**glmR GlmR transcriptional regulator, Pseudomonas aeruginosa**

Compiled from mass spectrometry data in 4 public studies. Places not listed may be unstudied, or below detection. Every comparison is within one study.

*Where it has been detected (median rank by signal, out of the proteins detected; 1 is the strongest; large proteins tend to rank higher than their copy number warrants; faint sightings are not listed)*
cultured cells  no. 1500 of 4100 (3 studies, 1400 to 1800)
cultured cells (Pseudomonas aeruginosa with Pseudomonas phage WCHPA-P1)  no. 1700 of 3400 (1 study)

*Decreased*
Pseudomonas aeruginosa UCBPP-PA14 cells in MOPS minimal medium; nutrient-replete growth vs 48 h nitrogen starvation: 2x (n=4)